# GGT5 (Gamma-glutamyltransferase 5), Gallus gallus

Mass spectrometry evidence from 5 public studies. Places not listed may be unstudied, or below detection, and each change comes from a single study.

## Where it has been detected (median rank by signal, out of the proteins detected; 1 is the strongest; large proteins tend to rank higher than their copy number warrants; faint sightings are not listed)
* brain [rank 1500 of 6300 (1 study)]
* bursa of Fabricius (Gallus gallus with Reticuloendotheliosis virus) [rank 1400 of 5600 (1 study)]
* liver [rank 1900 of 5300 (1 study)]

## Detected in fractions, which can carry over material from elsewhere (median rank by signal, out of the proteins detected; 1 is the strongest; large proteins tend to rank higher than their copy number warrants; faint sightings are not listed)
* pectoralis major muscle, sarcoplasmic reticulum [rank 200 of 1700 (1 study)]

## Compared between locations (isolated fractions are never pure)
* Gallus gallus embryo cells | migrasomes (collagen) vs cell body | 3.9x higher (n=3)
* Gallus gallus embryo cells | migrasomes (trypsin) vs cell body | 3.4x higher (n=2)